**Effect of MG132 on the whole-cell proteome of Tim8b-knockout human HEK293 cells**

HEK293 cells lacking the mitochondrial intermembrane-space chaperone Tim8b were treated with the proteasome inhibitor MG132 or left untreated, and whole-cell lysates were compared by label-free proteomics. MG132 blocks proteasomal degradation, so short-lived proteins accumulate.

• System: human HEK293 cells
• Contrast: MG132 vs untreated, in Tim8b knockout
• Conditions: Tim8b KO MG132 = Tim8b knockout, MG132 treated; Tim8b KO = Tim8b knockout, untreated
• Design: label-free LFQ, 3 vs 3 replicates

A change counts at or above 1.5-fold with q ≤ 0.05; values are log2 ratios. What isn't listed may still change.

Of 4473 proteins compared, 19 were higher and 1 lower in “Tim8b KO MG132” than in “Tim8b KO”.

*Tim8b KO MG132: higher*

| symbol | description | log2 ratio | same direction in |
| --- | --- | --- | --- |
| TSC22D3 | TSC22 domain family protein 3 | +2.8 | 3/3 |
| PTOV1 | Prostate tumor-overexpressed gene 1 protein | +2.2 | 3/3 |
| JUN | Transcription factor Jun | +1.7 | 3/3 |
| ZNF711 | Zinc finger protein 711 | +1.6 | 3/3 |
| TSPYL1 | Testis-specific Y-encoded-like protein 1 | +1.5 | 3/3 |
| ZMYND19 | Zinc finger MYND domain-containing protein 19 | +1.1 | 3/3 |
| MCM10 | Protein MCM10 homolog | +1.1 | 3/3 |
| CTNNB1 | Catenin beta-1 | +1.0 | 3/3 |
| NUSAP1 | Nucleolar and spindle-associated protein 1 | +1.0 | 3/3 |
| CENPF | Centromere protein F | +0.9 | 3/3 |
| SDE2 | Splicing regulator SDE2 | +0.9 | 3/3 |
| MZT2B | Mitotic-spindle organizing protein 2B | +0.9 | 3/3 |
| SQLE | Squalene monooxygenase | +0.8 | 3/3 |
| ZNF460 | Zinc finger protein 460 | +0.8 | 3/3 |
| TPX2 | Targeting protein for Xklp2 | +0.8 | 3/3 |
| KLHL15 | Kelch-like protein 15 | +0.7 | 3/3 |
| TAF7 | Transcription initiation factor TFIID subunit 7 | +0.7 | 3/3 |
| MORF4L2 | Mortality factor 4-like protein 2 | +0.6 | 3/3 |
| GTF3C1 | General transcription factor 3C polypeptide 1 | +0.6 | 3/3 |

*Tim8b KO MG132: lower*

| gene name | protein name | log2 ratio | same direction in |
| --- | --- | --- | --- |
| CHCHD2/CHCHD2P9 | Coiled-coil-helix-coiled-coil-helix domain-containing protein 2 | -1.0 | 3/3 |

Short-lived regulators rise, including TSC22D3, JUN, beta-catenin and the mitotic proteins NUSAP1, TPX2 and CENPF, closely matching the response of wild-type cells to the same treatment. CHCHD2 clearly decreases.